## A0A3Q7FB69 Subtilisin-like protease SBT1.7 in Solanum lycopersicum

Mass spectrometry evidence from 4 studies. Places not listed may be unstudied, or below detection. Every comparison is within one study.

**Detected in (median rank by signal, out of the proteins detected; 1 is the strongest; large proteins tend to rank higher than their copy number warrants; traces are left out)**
- stamen: rank 290 of 2100 (1 study)
- leaf: rank 330 of 2100 (1 study)

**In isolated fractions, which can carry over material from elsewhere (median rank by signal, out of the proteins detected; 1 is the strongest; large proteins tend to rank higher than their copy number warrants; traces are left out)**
- leaf, apoplast: rank 65 of 520 (1 study)
- phloem exudate: rank 310 of 1900 (1 study)